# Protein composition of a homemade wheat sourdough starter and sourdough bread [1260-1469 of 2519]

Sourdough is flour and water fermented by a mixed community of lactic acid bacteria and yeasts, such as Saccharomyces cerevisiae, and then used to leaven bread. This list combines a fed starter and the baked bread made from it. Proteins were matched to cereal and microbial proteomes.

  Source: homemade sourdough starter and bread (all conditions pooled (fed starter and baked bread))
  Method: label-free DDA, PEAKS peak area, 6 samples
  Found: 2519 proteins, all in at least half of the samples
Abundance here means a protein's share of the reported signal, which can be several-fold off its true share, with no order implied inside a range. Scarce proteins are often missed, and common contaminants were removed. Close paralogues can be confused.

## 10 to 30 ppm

| Gene | Protein | Matched species |
| --- | --- | --- |
| A0A3B5Y4E5 | Phosphotransferase | Triticum aestivum |
| A0A3B5ZRK2 | lactoylglutathione lyase | Triticum aestivum |
| A0A3B6B6Z8 | Eukaryotic translation initiation factor 3 subunit I | Triticum aestivum |
| A0A3B6INL0 | CBS domain-containing protein | Triticum aestivum |
| A0A3B6PJY5 | RNA helicase | Triticum aestivum |
| A0A3B6SMV6 | Uncharacterized protein | Triticum aestivum |
| A0A3B6TKB5 | Bifunctional inhibitor/plant lipid transfer protein/seed storage helical domain-containing protein | Triticum aestivum |
| A0A8I6WZC4 | SHSP domain-containing protein | Hordeum vulgare |
| A0A8I6YE25 | Oleosin | Hordeum vulgare |
| A0A8I6YML5 | Prohibitin | Hordeum vulgare |
| A0A8I7B5T8 | ATP synthase F1 complex delta/epsilon subunit N-terminal domain-containing protein | Hordeum vulgare |
| ADE17 | Bifunctional purine biosynthesis protein ADE17 | Saccharomyces cerevisiae |
| AO440_000657 | Elongation factor 1-alpha | Candida glabrata |
| AO440_000924 | Peptidyl-prolyl cis-trans isomerase | Candida glabrata |
| AO440_001754 | 40S ribosomal protein S7 | Candida glabrata |
| AO440_004264 | ATP synthase subunit alpha | Candida glabrata |
| CAMPLR22A2D_LOCUS123 | Uncharacterized protein | Triticum aestivum |
| CAMPLR22A2D_LOCUS1524 | Uncharacterized protein | Triticum aestivum |
| CAMPLR22A2D_LOCUS1889 | Uncharacterized protein | Triticum aestivum |
| CAMPLR22A2D_LOCUS2032 | Uncharacterized protein | Triticum aestivum |
| CAMPLR22A2D_LOCUS3278 | Prohibitin | Triticum aestivum |
| CAMPLR22A2D_LOCUS5724 | Peroxidase | Triticum aestivum |
| CFC21_004967 | Uncharacterized protein | Triticum aestivum |
| CFC21_005207 | Beta-hexosaminidase | Triticum aestivum |
| CFC21_005655 | RRM domain-containing protein | Triticum aestivum |
| CFC21_014154 | Hyaluronan/mRNA-binding protein domain-containing protein | Triticum aestivum |
| CFC21_016226 | Succinate--CoA ligase | Triticum aestivum |
| CFC21_016837 | MD-2-related lipid-recognition domain-containing protein | Triticum aestivum |
| CFC21_017135 | Enoyl reductase (ER) domain-containing protein | Triticum aestivum |
| CFC21_017956 | Polyadenylate-binding protein | Triticum aestivum |
| CFC21_018180 | 3-hydroxyacyl-[acyl-carrier-protein] dehydratase | Triticum aestivum |
| CFC21_018870 | Alpha-mannosidase | Triticum aestivum |
| CFC21_021450 | oxoglutarate dehydrogenase (succinyl-transferring) | Triticum aestivum |
| CFC21_024007 | Aldose 1-epimerase | Triticum aestivum |
| CFC21_024529 | Armadillo-like repeats domain-containing protein | Triticum aestivum |
| CFC21_025489 | protein-disulfide reductase | Triticum aestivum |
| CFC21_026321 | Outer envelope pore protein 16 chloroplastic | Triticum aestivum |
| CFC21_027097 | Protein transport protein Sec24-like | Triticum aestivum |
| CFC21_030053 | Large ribosomal subunit protein uL18 C-terminal eukaryotes domain-containing protein | Triticum aestivum |
| CFC21_032006 | Carboxypeptidase | Triticum aestivum |
| CFC21_033002 | Peroxidase | Triticum aestivum |
| CFC21_036006 | Phytocyanin domain-containing protein | Triticum aestivum |
| CFC21_036170 | Uncharacterized protein | Triticum aestivum |
| CFC21_038561 | Cytochrome b5 heme-binding domain-containing protein | Triticum aestivum |
| CFC21_041464 | RRM domain-containing protein | Triticum aestivum |
| CFC21_043457 | Obg-like ATPase 1 | Triticum aestivum |
| CFC21_044244 | Glucan endo-1 3-beta-D-glucosidase | Triticum aestivum |
| CFC21_047037 | Uncharacterized protein | Triticum aestivum |
| CFC21_050192 | Uridine 5'-monophosphate synthase | Triticum aestivum |
| CFC21_052167 | fumarate hydratase | Triticum aestivum |
| CFC21_052545 | W2 domain-containing protein | Triticum aestivum |
| CFC21_053976 | Outer envelope pore protein 24 chloroplastic | Triticum aestivum |
| CFC21_055736 | Sucrose:fructan 6-fructosyltransferase | Triticum aestivum |
| CFC21_055737 | Uncharacterized protein | Triticum aestivum |
| CFC21_057414 | ATP synthase protein MI25 | Triticum aestivum |
| CFC21_058731 | Phytocyanin domain-containing protein | Triticum aestivum |
| CFC21_059387 | 60S ribosomal protein L21 | Triticum aestivum |
| CFC21_061028 | 60S acidic ribosomal protein P0 | Triticum aestivum |
| CFC21_062165 | SHSP domain-containing protein | Triticum aestivum |
| CFC21_064211 | TATA-binding protein interacting (TIP20) domain-containing protein | Triticum aestivum |
| CFC21_065446 | Protein phosphatase 2A structural subunit | Triticum aestivum |
| CFC21_066417 | Uncharacterized protein | Triticum aestivum |
| CFC21_066708 | GRAM domain-containing protein | Triticum aestivum |
| CFC21_067482 | Dehydrin | Triticum aestivum |
| CFC21_068044 | Glutathione S-transferase | Triticum aestivum |
| CFC21_068555 | rRNA N-glycosylase | Triticum aestivum |
| CFC21_073021 | T-complex protein 1 subunit beta | Triticum aestivum |
| CFC21_073232 | Transmembrane 9 superfamily member | Triticum aestivum |
| CFC21_073636 | Semialdehyde dehydrogenase dimerisation domain-containing protein | Triticum aestivum |
| CFC21_073935 | Glutamate dehydrogenase | Triticum aestivum |
| CFC21_074055 | 40S ribosomal protein S15 | Triticum aestivum |
| CFC21_074111 | DUF569 domain-containing protein | Triticum aestivum |
| CFC21_074229 | RNA helicase | Triticum aestivum |
| CFC21_075225 | Transducin beta-like protein 2 | Triticum aestivum |
| CFC21_076573 | Histidine kinase/HSP90-like ATPase domain-containing protein | Triticum aestivum |
| CFC21_076849 | 2-isopropylmalate synthase | Triticum aestivum |
| CFC21_082309 | UBA domain-containing protein | Triticum aestivum |
| CFC21_083010 | DNA damage-inducible protein 1 | Triticum aestivum |
| CFC21_083856 | Aconitase A/isopropylmalate dehydratase small subunit swivel domain-containing protein | Triticum aestivum |
| CFC21_083915 | Uncharacterized protein | Triticum aestivum |
| CFC21_084689 | inorganic diphosphatase | Triticum aestivum |
| CFC21_084893 | Eukaryotic translation initiation factor 3 subunit G | Triticum aestivum |
| CFC21_085807 | CCT-theta | Triticum aestivum |
| CFC21_085819 | RuBisCO large subunit-binding protein subunit beta chloroplastic | Triticum aestivum |
| CFC21_088705 | Ubiquitin carboxyl-terminal hydrolase | Triticum aestivum |
| CFC21_090316 | K Homology domain-containing protein | Triticum aestivum |
| CFC21_090638 | oligopeptidase A | Triticum aestivum |
| CFC21_092519 | 40S ribosomal protein S24 | Triticum aestivum |
| CFC21_094681 | rRNA 2'-O-methyltransferase fibrillarin | Triticum aestivum |
| CFC21_097558 | Uncharacterized protein | Triticum aestivum |
| CFC21_097893 | RRM domain-containing protein | Triticum aestivum |
| CFC21_098878 | adenylate kinase | Triticum aestivum |
| CFC21_102152 | ADP/ATP translocase | Triticum aestivum |
| CFC21_104030 | Translocon-associated protein subunit alpha | Triticum aestivum |
| CFC21_105945 | chitinase | Triticum aestivum |
| CFC21_108970 | 60S ribosomal protein L32 | Triticum aestivum |
| CFC21_109870 | 60S ribosomal protein L37a | Triticum aestivum |
| CFC21_110762 | Uncharacterized protein | Triticum aestivum |
| CFC21_111162 | Fibrillarin | Triticum aestivum |
| CFC21_112551 | Eukaryotic translation initiation factor 4B1 | Triticum aestivum |
| FD40_GL000378 | Glyceraldehyde-3-phosphate dehydrogenase | Amylolactobacillus amylophilus |
| FKBP70 | 70 kDa peptidyl-prolyl isomerase | Triticum aestivum |
| HEM13 | Oxygen-dependent coproporphyrinogen-III oxidase | Saccharomyces cerevisiae |
| HSP60 | Heat shock protein 60, mitochondrial | Saccharomyces cerevisiae |
| IMA2 | Oligo-1,6-glucosidase IMA2 | Saccharomyces cerevisiae |
| ldh | L-lactate dehydrogenase | Fructilactobacillus sanfranciscensis |
| LOC100037540 | Carboxypeptidase | Triticum aestivum |
| LOC123048197 | Uncharacterized protein | Triticum aestivum |
| LOC123057278 | RRM domain-containing protein | Triticum aestivum |
| LOC123059084 | GH18 domain-containing protein | Triticum aestivum |
| LOC123063924 | malate dehydrogenase | Triticum aestivum |
| LOC123079223 | phosphoenolpyruvate carboxylase | Triticum aestivum |
| LOC123087095 | NADH dehydrogenase [ubiquinone] iron-sulfur protein 1 mitochondrial | Triticum aestivum |
| LOC123142148 | MPN domain-containing protein | Triticum aestivum |
| LOC123182760 | Hyaluronan/mRNA-binding protein domain-containing protein | Triticum aestivum |
| LOC123395406 | adenine phosphoribosyltransferase | Hordeum vulgare |
| LOC123398098 | Uncharacterized protein | Hordeum vulgare |
| LOC123398583 | Aminotransferase class I/classII domain-containing protein | Hordeum vulgare |
| LOC123398603 | Protein phosphatase 2A structural subunit | Hordeum vulgare |
| LOC123399314 | Eukaryotic translation initiation factor 3 subunit E | Hordeum vulgare |
| LOC123399816 | Pyruvate dehydrogenase E1 component subunit beta | Hordeum vulgare |
| LOC123399930 | NAD-dependent epimerase/dehydratase domain-containing protein | Hordeum vulgare |
| LOC123401925 | Uncharacterized protein | Hordeum vulgare |
| LOC123402067 | inorganic diphosphatase | Hordeum vulgare |
| LOC123402123 | Fumarylacetoacetase | Hordeum vulgare |
| LOC123402876 | Aconitase A/isopropylmalate dehydratase small subunit swivel domain-containing protein | Hordeum vulgare |
| LOC123403144 | RuBisCO large subunit-binding protein subunit beta chloroplastic | Hordeum vulgare |
| LOC123404338 | rRNA 2'-O-methyltransferase fibrillarin | Hordeum vulgare |
| LOC123404412 | T-complex protein 1 subunit delta | Hordeum vulgare |
| LOC123407454 | Enoyl-[acyl-carrier-protein] reductase (NADH) | Hordeum vulgare |
| LOC123407531 | Predicted protein | Hordeum vulgare |
| LOC123410358 | Sucrose:fructan 6-fructosyltransferase | Hordeum vulgare |
| LOC123410454 | chitinase | Hordeum vulgare |
| LOC123413615 | glycerophosphodiester phosphodiesterase | Hordeum vulgare |
| LOC123420453 | Oleosin | Hordeum vulgare |
| LOC123424410 | TATA-binding protein interacting (TIP20) domain-containing protein | Hordeum vulgare |
| LOC123424498 | Lactoylglutathione lyase | Hordeum vulgare |
| LOC123424734 | Ribosomal protein L19 | Hordeum vulgare |
| LOC123425381 | CBS domain-containing protein | Hordeum vulgare |
| LOC123425636 | Predicted protein | Hordeum vulgare |
| LOC123427012 | Predicted protein | Hordeum vulgare |
| LOC123428005 | Carboxypeptidase | Hordeum vulgare |
| LOC123428026 | Adenosylhomocysteinase | Hordeum vulgare |
| LOC123430318 | NADH:flavin oxidoreductase/NADH oxidase N-terminal domain-containing protein | Hordeum vulgare |
| LOC123430641 | Predicted protein | Hordeum vulgare |
| LOC123442410 | Fructose-bisphosphate aldolase | Hordeum vulgare |
| LOC123442714 | Uncharacterized protein | Hordeum vulgare |
| LOC123442740 | Translocon-associated protein subunit beta | Hordeum vulgare |
| LOC123444450 | phosphoenolpyruvate carboxylase | Hordeum vulgare |
| LOC123444974 | Coatomer subunit delta | Hordeum vulgare |
| LOC123445483 | Pyrroline-5-carboxylate reductase | Hordeum vulgare |
| LOC123446645 | VOC domain-containing protein | Hordeum vulgare |
| LOC123447015 | Uncharacterized protein | Hordeum vulgare |
| LOC123447882 | Protein transport protein Sec24-like CEF | Hordeum vulgare |
| LOC123449176 | 26S proteasome regulatory subunit RPN10 | Hordeum vulgare |
| LOC123449228 | Coatomer subunit gamma | Hordeum vulgare |
| LOC123449400 | Predicted protein | Hordeum vulgare |
| LOC123449594 | CN hydrolase domain-containing protein | Hordeum vulgare |
| LOC123449792 | Dolichyl-diphosphooligosaccharide--protein glycosyltransferase subunit 1 | Hordeum vulgare |
| LOC123451935 | Signal peptidase complex subunit 3 | Hordeum vulgare |
| LOC123452215 | Beta-hexosaminidase | Hordeum vulgare |
| LOC123452521 | Predicted protein | Hordeum vulgare |
| pfkA | ATP-dependent 6-phosphofructokinase | Amylolactobacillus amylophilus |
| PFP-ALPHA | Pyrophosphate--fructose 6-phosphate 1-phosphotransferase subunit alpha | Hordeum vulgare |
| RPL6B | Large ribosomal subunit protein eL6B | Saccharomyces cerevisiae |
| rplB | Large ribosomal subunit protein uL2 | Lactiplantibacillus plantarum |
| rplF | Large ribosomal subunit protein uL6 | Lactiplantibacillus plantarum |
| RPS18A_1 | Ribosomal 40S subunit protein S18A | Maudiozyma exigua |
| SAH1 | Adenosylhomocysteinase | Maudiozyma exigua |
| SAM2 | S-adenosylmethionine synthase | Maudiozyma exigua |
| SAM2 | S-adenosylmethionine synthase 2 | Saccharomyces cerevisiae |
| SCW4 | Probable family 17 glucosidase SCW4 | Saccharomyces cerevisiae |
| VIG9 | mannose-1-phosphate guanylyltransferase | Candida glabrata |
| wamp-3.1 | WAMP-3.1 antimicrobial peptide | Triticum aestivum |
| WICANDRAFT_25414 | MPN domain-containing protein | Wickerhamomyces anomalus |
| WICANDRAFT_26850 | 40S ribosomal protein S22 | Wickerhamomyces anomalus |
| WICANDRAFT_62533 | Adenosylhomocysteinase | Wickerhamomyces anomalus |
| Xip-R1 | Xylanase inhibitor | Triticum aestivum |

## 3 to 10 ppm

| Gene | Description | Organism |
| --- | --- | --- |
| AO440_002449 | NADPH dehydrogenase 2 | Candida glabrata |
| CFC21_007674 | UBC core domain-containing protein | Triticum aestivum |
| CFC21_013703 | Uncharacterized protein | Triticum aestivum |
| CFC21_017906 | MI domain-containing protein | Triticum aestivum |
| CFC21_019471 | UspA domain-containing protein | Triticum aestivum |
| CFC21_034472 | valine--tRNA ligase | Triticum aestivum |
| CFC21_045577 | SHSP domain-containing protein | Triticum aestivum |
| CFC21_051558 | Uncharacterized protein | Triticum aestivum |
| CFC21_058425 | methionine--tRNA ligase | Triticum aestivum |
| CFC21_068051 | Dehydrin | Triticum aestivum |
| CFC21_076950 | Homoserine dehydrogenase | Triticum aestivum |
| CFC21_081401 | Knottin scorpion toxin-like domain-containing protein | Triticum aestivum |
| CFC21_082706 | T-complex protein 1 subunit eta | Triticum aestivum |
| CFC21_083078 | Ubiquitin thioesterase OTU | Triticum aestivum |
| CFC21_083872 | Aquaporin | Triticum aestivum |
| CFC21_089301 | peptidylprolyl isomerase | Triticum aestivum |
| CFC21_100985 | Ubiquitin-like modifier-activating enzyme 5 | Triticum aestivum |
| CFC21_102154 | Aldehyde dehydrogenase domain-containing protein | Triticum aestivum |
| CFC21_103255 | Large ribosomal subunit protein uL10-like insertion domain-containing protein | Triticum aestivum |
| LOC123054223 | Uncharacterized protein | Triticum aestivum |
| LOC123063438 | Clp R domain-containing protein | Triticum aestivum |
| LOC123086285 | Alanine--tRNA ligase | Triticum aestivum |
| LOC123087593 | Nascent polypeptide-associated complex subunit beta | Triticum aestivum |
| LOC123095906 | UDP-glucose 6-dehydrogenase | Triticum aestivum |
| LOC123137891 | Methyltransferase type 11 domain-containing protein | Triticum aestivum |
| LOC123395371 | Acetyl-CoA C-acetyltransferase | Hordeum vulgare |
| LOC123397686 | alanine transaminase | Hordeum vulgare |
| LOC123409893 | adenylate kinase | Hordeum vulgare |
| LOC123412041 | Enhancer of mRNA-decapping protein 4 WD40 repeat region domain-containing protein | Hordeum vulgare |
| LOC123413388 | Predicted protein | Hordeum vulgare |
| OYE3 | NADPH dehydrogenase 3 | Saccharomyces cerevisiae |
| RPS22_1 | 40S ribosomal protein S22 | Maudiozyma exigua |